**UPF0370 protein YpfN (ypfN), Escherichia coli [Q2EET2]**

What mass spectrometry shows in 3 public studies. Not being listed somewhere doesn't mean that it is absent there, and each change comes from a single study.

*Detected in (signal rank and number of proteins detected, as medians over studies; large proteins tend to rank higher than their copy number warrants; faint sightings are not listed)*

* cultured cells | no. 1900 of 2800 (1 study)

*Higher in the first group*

* tolC ybjP double deletion vs wild type, exponential phase, in Escherichia coli BW25113 cells grown in Mueller Hinton broth, exponential phase: 3.4x (n=3)

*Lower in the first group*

* lon E240K suppressor vs rnpA49 parent, both at 30 C, in Escherichia coli K-12 MG1655 cultures: 1.4x (n=2)
* lon E240K suppressor vs rnpA49 parent, both at 40 C, in Escherichia coli K-12 MG1655 cultures: 1.4x (n=2)
* 5x rnpA49 amplification vs rnpA49 parent, both at 40 C, in Escherichia coli K-12 MG1655 cultures: 1.3x (n=2)